Title: XP_003122540.1 (alpha-actinin-3 isoform X2), Sus scrofa

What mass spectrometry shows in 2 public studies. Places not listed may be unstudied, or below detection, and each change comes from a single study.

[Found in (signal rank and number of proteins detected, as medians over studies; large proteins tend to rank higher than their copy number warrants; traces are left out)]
* triceps brachii muscle | rank 15 of 950 (1 study)
* biceps femoris muscle | rank 16 of 910 (1 study)
* skeletal muscle (upper arm) | rank 30 of 1600 (1 study)
* skeletal muscle | rank 33 of 1800 (2 studies, 22 to 44)
* skeletal muscle (thigh) | rank 35 of 1700 (1 study)

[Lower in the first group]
* DMD exon 52 deletion vs wild type, younger than 1 week, in skeletal muscle of domestic pigs: 2-fold (n=4)
* DMD exon 52 deletion vs wild type, 4 months old, in skeletal muscle of domestic pigs: 1.9-fold (n=4)